Bre1 – E3 ubiquitin-protein ligase Bre1 in Drosophila melanogaster

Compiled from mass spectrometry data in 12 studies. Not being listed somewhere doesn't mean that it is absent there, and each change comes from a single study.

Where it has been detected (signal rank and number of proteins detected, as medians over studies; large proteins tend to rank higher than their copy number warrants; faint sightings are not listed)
* preblastoderm embryo extract	#770 of 2500 (1 study)
* embryo	#960 of 1600 (1 study)
* male accessory gland	#950 of 1500 (1 study)
* S2R+ cells	#2200 of 4200 (1 study)
* head	#3800 of 6200 (2 studies, 3500 to 4100)
* prepupa	#4600 of 6900 (1 study)

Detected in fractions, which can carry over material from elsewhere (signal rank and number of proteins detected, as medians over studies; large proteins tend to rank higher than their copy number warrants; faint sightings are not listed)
* Kc167 cells, nucleus	#260 of 3600 (1 study)
* embryo, nucleus	#540 of 3600 (1 study)

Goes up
* Drosophila S2R+ cells; Fl(2)d knockdown vs lacZ control knockdown: 1.6× (n=4)

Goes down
* dissected guts of adult female Drosophila melanogaster; P. entomophila infection (16 h) vs uninfected: 3.1× (n=5)

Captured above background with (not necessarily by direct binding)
* anti-FLAG pull-downs from Drosophila melanogaster OSCs expressing Shu-FLAG vs anti-FLAG pull-downs from Drosophila melanogaster OSCs expressing luciferase-FLAG; Shu-FLAG pull-down vs luciferase-FLAG pull-down: quantified only in Shu-FLAG (n=3)

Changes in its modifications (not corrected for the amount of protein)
* K555 SUMOylation (diGly remnant on lysine) (Q9VRP9): ovaries of adult Drosophila melanogaster, Ni-affinity purified and K-GG enriched; 6xHis-SUMO-TR pull-down vs wild-type control pull-down: quantified only in His-SUMO (n=3)